Title: Danio rerio dcaf8, DDB1 and CUL4-associated factor 8

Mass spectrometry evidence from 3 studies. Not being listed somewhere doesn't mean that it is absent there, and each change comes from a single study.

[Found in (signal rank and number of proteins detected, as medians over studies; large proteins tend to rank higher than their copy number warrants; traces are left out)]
atrium — no. 2300 of 5300 (1 study)
ventricle — no. 2700 of 5000 (1 study)
liver — no. 3000 of 5200 (1 study)

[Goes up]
day 28 (late stationary phase) vs day 4 (early exponential phase) — zebrafish PAC2 embryonic cell line cultured cells — 2.5× (n=3)
day 18 (early stationary phase) vs day 7 (mid-exponential phase) — zebrafish PAC2 embryonic cell line cultured cells — 2.1× (n=3)